## Mus musculus Coq3 (Ubiquinone biosynthesis O-methyltransferase, mitochondrial)

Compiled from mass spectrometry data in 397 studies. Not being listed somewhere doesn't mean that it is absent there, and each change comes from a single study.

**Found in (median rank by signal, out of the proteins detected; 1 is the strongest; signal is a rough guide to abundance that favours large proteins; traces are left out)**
  right ventricle	rank 590 of 4800 (4 studies, 300 to 910)
  left ventricle	rank 620 of 4700 (6 studies, 320 to 980)
  heart left ventricle	rank 520 of 2900 (7 studies, 230 to 1000)
  heart infarct border zone	rank 560 of 2900 (1 study)
  heart	rank 630 of 3400 (34 studies, middle half 460 to 840)
  adipose tissue	rank 920 of 6500 (1 study)
  skeletal muscle fibers	rank 430 of 1200 (2 studies, 380 to 480)
  dentate gyrus	rank 880 of 4700 (1 study)
  brown adipose tissue	rank 810 of 3800 (12 studies, middle half 650 to 890)
  cardiomyocytes	rank 580 of 1800 (3 studies, 390 to 940)
  muscle-tendon junction	rank 890 of 3400 (1 study)
  diaphragm	rank 1300 of 6100 (1 study)
  skeletal muscle	rank 1100 of 3500 (14 studies, middle half 900 to 1400)
  gastrocnemius muscle	rank 1100 of 3100 (6 studies, 890 to 1100)
  intestinal epithelial cells	rank 1700 of 7300 (1 study)
  soleus muscle	rank 1200 of 3500 (8 studies, middle half 840 to 1300)
  pancreatic epithelial cells	rank 1500 of 5400 (1 study)
  tibialis anterior muscle	rank 940 of 2000 (3 studies, 800 to 1200)
  astrocytes	rank 1800 of 6800 (2 studies, 1400 to 2200)
  quadriceps muscle	rank 1200 of 3100 (3 studies, 1100 to 1300)
  left atrium	rank 1600 of 5300 (2 studies, 1100 to 2200)
  cultured hippocampal neurons	rank 1600 of 4400 (1 study)
  right atrium	rank 1800 of 5500 (2 studies, 1300 to 2200)
  extensor digitorum longus muscle	rank 1400 of 3400 (2 studies, 1100 to 1600)
  muscle	rank 1400 of 3500 (2 studies, 1300 to 1500)
  triceps brachii muscle	rank 1100 of 2000 (1 study)
  MIN6 cells	rank 2300 of 8300 (1 study)
  tendon	rank 1500 of 3600 (1 study)
  liver	rank 1800 of 5100 (77 studies, middle half 1400 to 2200)
  Y1 cells	rank 1500 of 3400 (1 study)
  aortic root	rank 1300 of 2400 (1 study)
  hepatoma cells	rank 2400 of 8600 (1 study)
  cortex	rank 2100 of 6700 (1 study)
  subcutaneous adipose tissue	rank 2100 of 6200 (2 studies, 1700 to 2500)
  pancreas	rank 2400 of 7400 (2 studies, 2100 to 2700)
  primary hepatocytes	rank 2000 of 4900 (2 studies, 1900 to 2100)
  spermatocytes	rank 2400 of 7000 (1 study)
  colon epithelial cells	rank 2200 of 5800 (4 studies, 1700 to 3800)
  small intestine epithelium	rank 1900 of 4200 (2 studies, 1600 to 2200)
  hepatocytes	rank 1800 of 3900 (5 studies, 760 to 2300)
  oocytes and preimplantation embryos	rank 1500 of 2600 (1 study)
  gastric epithelial cells	rank 2000 of 4400 (1 study)
  sperm	rank 1900 of 3800 (2 studies, 1800 to 2000)
  kidney	rank 2300 of 5200 (22 studies, middle half 1800 to 2900)
  visceral adipose tissue	rank 2500 of 6300 (2 studies, 1900 to 3100)
  cerebellum	rank 2300 of 5100 (6 studies, 1700 to 4300)
  spinal cord	rank 1900 of 3500 (3 studies, 1700 to 2900)
  fetal liver HSPCs	rank 2000 of 3800 (1 study)
  B cells	rank 2600 of 6500 (3 studies, 2300 to 4100)
  colon epithelium (Mus musculus with Citrobacter rodentium)	rank 2600 of 6300 (1 study)
  kidney tubules	rank 2600 of 6100 (2 studies)
  round spermatids	rank 2600 of 6100 (2 studies, 2500 to 2700)
  nucleus accumbens	rank 2400 of 5400 (1 study)
  hippocampus	rank 2400 of 5100 (26 studies, middle half 2100 to 3000)
  Hepa 1-6 cells	rank 2800 of 6100 (2 studies, 2200 to 3300)
  glomerulus	rank 3000 of 7200 (2 studies, 1800 to 4200)
  reprogrammed hepatocytes	rank 2200 of 3800 (1 study)
  cecum	rank 2300 of 4200 (1 study)
  hypothalamus	rank 2800 of 6300 (5 studies, 2300 to 4100)
  marginal zone B cells	rank 2500 of 4900 (1 study)
  aorta	rank 2300 of 4200 (2 studies, 1900 to 2700)
  splenic marginal zone B cells	rank 2500 of 4900 (1 study)
  RAW264.7 cells	rank 2700 of 5700 (2 studies, 2200 to 3300)
  gonadal white adipocytes	rank 3200 of 7600 (1 study)
  jejunum	rank 3200 of 7600 (2 studies)
  Neuro-2a cells	rank 3200 of 7200 (2 studies, 2400 to 4000)
  hematopoietic progenitor cells	rank 3100 of 6600 (1 study)
  spermatogonia	rank 3200 of 7300 (1 study)
  hippocampal CA pyramidal cell layer	rank 2300 of 3800 (1 study)
  brain	rank 3000 of 6000 (21 studies, middle half 2400 to 3400)
  muscle stem cells	rank 3000 of 5900 (2 studies)
  stomach	rank 3500 of 8000 (2 studies, 2200 to 4700)
  epididymal white adipose tissue	rank 2700 of 4800 (3 studies, 2200 to 3000)
  splenic red pulp macrophages	rank 3100 of 6400 (1 study)
  frontal cortex	rank 2900 of 5400 (2 studies, 2300 to 3500)
  late 1-cell embryo	rank 2900 of 5200 (2 studies, 2700 to 3000)
  intestine	rank 3200 of 6200 (2 studies, 2600 to 3700)
  subcutaneous white adipose tissue	rank 3200 of 6100 (3 studies, 3100 to 3900)
  cortical neurons	rank 3500 of 7300 (2 studies, 3400 to 3600)
  osteoclasts	rank 2400 of 3500 (1 study)
  thoracic aorta	rank 3700 of 7900 (1 study)
  blastocyst	rank 2800 of 4400 (3 studies, 2500 to 3100)
  BV-2 cells	rank 3800 of 8100 (1 study)
  pancreatic islets	rank 3900 of 8400 (3 studies, 3300 to 5200)
  striatum	rank 3400 of 6500 (5 studies, 2000 to 4700)
  BMA3.1A7 cells	rank 3200 of 5500 (1 study)
  gonadal adipose tissue	rank 3500 of 6400 (1 study)
  intestinal crypts	rank 2800 of 4100 (1 study)
  Hoxb8-derived macrophages	rank 2900 of 4300 (1 study)
  Th2 cells	rank 3700 of 7200 (1 study)
  MII oocytes	rank 3200 of 5200 (2 studies, 3000 to 3400)
  head	rank 3400 of 5800 (1 study)
  hippocampal neurons	rank 4000 of 8000 (1 study)
  late 2-cell embryo	rank 3300 of 5200 (2 studies, 3100 to 3400)
  B16-F10 cells	rank 3900 of 7400 (1 study)
  immortalized bone marrow-derived macrophages	rank 3600 of 6300 (1 study)
  dorsal root ganglion	rank 4300 of 8800 (2 studies, 3900 to 4600)
  intestinal organoids	rank 3300 of 5300 (2 studies, 2900 to 3800)
  ovary	rank 4100 of 7900 (1 study)
  cerebral cortex	rank 3800 of 6700 (6 studies, 2700 to 5800)
  colon	rank 4400 of 8800 (3 studies, 4300 to 5800)
  neuroblastoma tumor	rank 4300 of 8200 (2 studies, 3700 to 4900)
  activated splenocytes	rank 3400 of 5000 (1 study)
  spinal cord stem cell cultures	rank 4200 of 7700 (1 study)
  neural progenitor cells	rank 3800 of 6300 (1 study)
  proximal colon	rank 3700 of 5900 (1 study)
  embryonic stem cells	rank 3800 of 6200 (8 studies, middle half 3000 to 4500)
  J774A.1 cells	rank 3700 of 5900 (1 study)
  prefrontal cortex	rank 3800 of 6200 (1 study)
  microglia	rank 3900 of 6300 (1 study)
  cardiac outflow tract	rank 3900 of 6200 (1 study)
  CD4+ T cells	rank 4200 of 7200 (4 studies, 3400 to 4800)
  IMG microglial cells	rank 4400 of 7700 (2 studies, 3800 to 5000)
  blood progenitor cells	rank 4600 of 8300 (1 study)
  pluripotent stem cells	rank 4200 of 7000 (1 study)
  embryonic fibroblasts	rank 4500 of 8000 (4 studies, 2600 to 5000)
  fibroblasts	rank 4500 of 7900 (1 study)
  bone marrow inflammatory monocytes	rank 4200 of 6700 (1 study)
  lung	rank 4800 of 8500 (4 studies, 3700 to 6100)
  bEnd.3 cells	rank 3900 of 5600 (1 study)
  CD8+ T cells	rank 4300 of 6800 (5 studies, 3500 to 4800)
  NSC-34 cells	rank 4200 of 6300 (1 study)
  thalamus	rank 5000 of 8800 (1 study)
  distal colon	rank 4200 of 6000 (1 study)
  cytotoxic T cells	rank 4400 of 6800 (3 studies, 4400 to 4500)
  forebrain	rank 4700 of 7600 (1 study)
  T cells	rank 4500 of 6800 (2 studies, 3800 to 5200)
  ML-1 cells	rank 4600 of 7000 (1 study)
  small intestine	rank 4600 of 6900 (1 study)
  brain endothelial cells	rank 4800 of 7200 (1 study)
  peritoneal macrophages	rank 4700 of 6800 (1 study)
  spleen	rank 5200 of 8500 (2 studies, 5000 to 5500)
  pancreatic cancer cells	rank 4800 of 7100 (1 study)
  testis	rank 5300 of 8600 (3 studies, 3000 to 5600)
  somites	rank 5100 of 7800 (1 study)
  anterior presomitic mesoderm	rank 5100 of 7800 (1 study)
  posterior presomitic mesoderm	rank 5100 of 7800 (1 study)
  C2C12 cells	rank 5000 of 7200 (1 study)
  retina	rank 5200 of 7700 (1 study)
  primary neurons	rank 6300 of 9200 (1 study)

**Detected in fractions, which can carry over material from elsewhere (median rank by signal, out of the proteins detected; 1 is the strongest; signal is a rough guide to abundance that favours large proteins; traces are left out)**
  skeletal muscle, mitochondria	rank 200 of 1000 (1 study)
  heart, mitochondria	rank 250 of 1100 (6 studies, 200 to 420)
  brown adipose tissue, mitochondria	rank 300 of 1300 (4 studies, 220 to 650)
  heart, membranes	rank 700 of 3800 (2 studies, 410 to 1000)
  heart, decellularized extracellular matrix	rank 670 of 2600 (1 study)
  brown adipocytes, mitochondria	rank 750 of 3200 (1 study)
  heart left ventricle, soluble fraction	rank 860 of 3800 (1 study)
  hippocampus, synaptosomes	rank 2400 of 8100 (1 study)

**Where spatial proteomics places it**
  mitochondrion	cortical neurons, primary neurons, liver, E14TG2a cells

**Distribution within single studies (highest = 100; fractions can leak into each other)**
  heart mitochondria 100, brown adipose tissue mitochondria 74, liver mitochondria 32, kidney mitochondria 18
  right ventricle 100, left ventricle 94, left atrium 32, right atrium 28
  liver 100, kidney 87, brain 55
  skeletal muscle 100, muscle-tendon junction 88, tendon 42
  BV-2 cells 100, cultured microglia 28, microglia 13
  heart 100, skeletal muscle 32, gonadal adipose tissue 25, liver 23, down to bone marrow 8
  dorsal spinal cord 100, dorsal root ganglion 49, paw skin 43, sciatic nerve 34
  cerebellum 100, hippocampus 65, tectum 56, striatum 54, down to olfactory bulb 48
  fractions of 4T1 cells: 2800 g pellet 100, blebbisomes 81, motile vesicles 35, large extracellular vesicles 29

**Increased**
  brain of C57BL/6J mice; 4 weeks vs 1 week of age: 2.2x (n=9)
  primary CD4+ T cells from mice transduced with an empty vector; CD3/CD28 activation for 48 h vs non-stimulated, empty vector: 1.9x (n=4)
  immortalized mouse embryonic fibroblasts; Lonp1 siRNA knockdown (48 h) vs non-targeting siRNA: quantified only in LONP1 KD (n=3)
  immortalized mouse embryonic fibroblasts; Clpp knockout plus Lonp1 knockdown vs control: quantified only in CLPP KO + LONP1 KD (n=3)
  immortalized mouse embryonic fibroblasts; Lonp1 siRNA knockdown vs non-targeting siRNA, both in Clpp knockout cells: quantified only in CLPP KO + LONP1 KD (n=3)
  kidney of C57BL/6J mice; 4 weeks vs 1 week of age: 2x (n=10)
  liver of C57BL/6J mice; 4 weeks vs 1 week of age: 1.6x (n=10)
  liver of mice; liver-specific Lonp1 knockout vs wild type: 2.2x (n=3)
  primary hepatocytes isolated from liver of adult male C57BL/6NTac mice and 2D-cultured vs liver of adult male C57BL/6NTac mice; 24 h 2D culture of primary hepatocytes vs whole liver: 1.6x (n=8)
  subcutaneous white adipose tissue of male C57BL/6J mice; cold (5 °C) vs thermoneutral (30 °C), 3 weeks: 2.4x (n=5)

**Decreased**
  crude mitochondrial fraction from brown adipose tissue of adult mice; cold (6 °C) for 7 days vs thermoneutrality (30 °C): 1.9x (n=3)
  interscapular brown adipose tissue of mice; high-fat diet vs normal chow diet: 1.6x (n=4)
  EpCAM+ colonic epithelial cells sorted from distal colon of C57BL/6 mice; wild-type C. rodentium-attached cells (6 dpi) vs uninfected: 1.3x (n=3)
  mouse E14Tg2a embryonic stem cells; serum/LIF steady state vs 2iL ground state: 1.8x (n=3)
  mouse E14Tg2a embryonic stem cells; 2iL to serum/LIF for 1 day vs 2iL: 1.7x (n=3)
  mouse E14Tg2a embryonic stem cells; 2iL to serum/LIF for 7 days vs 2iL: 2.1x (n=3)
  mouse embryonic stem cell-derived gastruloids; 48 h vs 0 h: 2x (n=3)
  ultrapure mitochondria isolated from hearts of 17-week-old mice; Ssbp1 knockout vs control: 2x (n=5)
  heart tissue of mice; heterozygous Chchd10 mutant knock-in vs wild type: 3x (n=4)
  heart of young mice; cardiac-specific Cox10 knockout vs wild type: 1.4x (n=5)
  Percoll-purified mitochondria from hearts of mice; Polrmt knockout vs control: 2.2x (n=9)
  Percoll-purified mitochondria from hearts of mice; Tfam knockout vs control: 2.8x (n=2)
  Percoll-purified mitochondria from hearts of mice; Mterf4 knockout vs control: 3.3x (n=4)
  Percoll-purified mitochondria from hearts of mice; Lrpprc knockout vs control: 4.3x (n=3); this study has 2 more such comparisons
  heart tissue of mice; Barth syndrome model vs wild type, both given solvent: 5.5x (n=3)
  hearts of mice; AAV wild-type Rbm20 vs PBS, in wild-type mice: 1.7x (n=4)
  hearts of mice; Rbm20-R636Q homozygous (DCM) vs wild type, both given PBS: 1.8x (n=4)
  heart of mice fed regular chow or nicotinamide riboside chow; Taz knockout vs wild type, both on regular chow: 2.3x (n=6)
  NP-40 soluble fraction of left ventricles of 14-17 week old mice; Rbm20 P635L knock-in vs wild type: 1.8x (n=6)
  NP-40 soluble fraction of left ventricles of 14-17 week old mice; Rbm20 R636Q knock-in vs wild type: 2.1x (n=6)
  liver of C57BL/6N-background mice; Apc/Smad4 intestinal cancer cachexia vs wild-type littermates, females: 1.3x (n=2)
  liver of C57BL/6N-background mice; Apc/Smad4 intestinal cancer cachexia vs wild-type littermates, males: 1.4x (n=2)
  ultrapure mitochondria isolated from liver of adult male C57BL/6N mice on a chow diet; IMT vs vehicle, both on a chow diet: 1.6x (n=3)
  ultrapure mitochondria isolated from liver of adult male C57BL/6N mice on a high-fat diet; IMT vs vehicle, both on a high-fat diet: 1.7x (n=3)
  livers of adult female mice after 24 h fasting; hepatocyte Tsc1 knockout with RagA GTP vs wild type: 1.3x (n=4)
  liver of mice; old (19-21 months) vs young adult (3-4 months): 1.6x (n=5)
  whole lung of C57BL/6 mice; old (24 months) vs young (3 months): quantified only in young (n=4)
  mouse MIN6 pancreatic beta-cells; Tmed6 knockdown vs control: 1.5x (n=4)
  oocytes isolated from mouse ovaries; postnatal day 5 vs day 2: 2x (n=6)
  pancreatic islets of female mice; beta-cell Vps41 knockout vs floxed control: 1.8x (n=3)
  mouse RAW264.7 macrophage cell line; IFN-γ and LPS (24 h) vs untreated: 2.3x (n=3, technical repeats)
  right ventricle of mice; Pkp2 conditional knockout vs control: 1.7x (n=5)
  right ventricle of adult mice; chronic hypoxia vs standard chow diet (normoxia): 1.6x (n=4)
  laser-microdissected type I fibers of soleus and tibialis anterior muscle from mice; homozygous R349P desmin knock-in vs wild type, type I fibers: 3.8x (n=3)
  superior mesenteric artery of 14-week-old mice; smooth muscle-specific LRP1 knockout vs wild type: quantified only in wild type (n=4)

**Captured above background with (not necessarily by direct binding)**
  anti-FLAG pull-downs from Atg7 knockout mouse embryonic fibroblasts; ATG7(2) pull-down vs empty vector pull-down: quantified only in ATG7(2) bait (n=3)
  TRAP eluates from hearts of RiboTag mice; HA ribosome pull-down vs control without HA, after transverse aortic constriction: 2.1x (n=4)

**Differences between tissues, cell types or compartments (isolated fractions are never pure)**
  Mus musculus; isolated brain endothelial cells vs full brain tissue: quantified only in Full brain (n=4)
  Mus musculus; cerebellum vs frontal cortex: 1.9x higher (n=8)
  Mus musculus; dorsal spinal cord vs dorsal root ganglia: 2.1x higher (n=6)
  Mus musculus mitochondria; heart vs skeletal muscle mitochondria, fed: 1.6x lower (n=5)
  Mus musculus; kidney vs brain: 1.6x higher (n=2)
  Mus musculus; kidney vs brain: 1.3x higher (n=2)
  Mus musculus nuclear extract; kidney vs liver, ZT10: 1.7x lower (n=3)
  heart tissue of mice; left atrium vs left ventricle: 2.7x lower (n=3)
  Mus musculus mitochondria; liver vs heart: 3.1x lower (n=5)
  Mus musculus; liver vs brain: 1.8x higher (n=2)
  Mus musculus; liver vs brain: 1.5x higher (n=2)
  Mus musculus nuclear extract; lung vs liver, ZT10: quantified only in Liver ZT10 (n=3)
  heart tissue of mice; right atrium vs right ventricle: 3.6x lower (n=3)
  soleus muscle of mice, dissected into parts; tendon vs central muscle: 2.4x lower (n=4)
  soleus muscle of mice, dissected into parts; tendon vs muscle-tendon junction: 2.1x lower (n=4)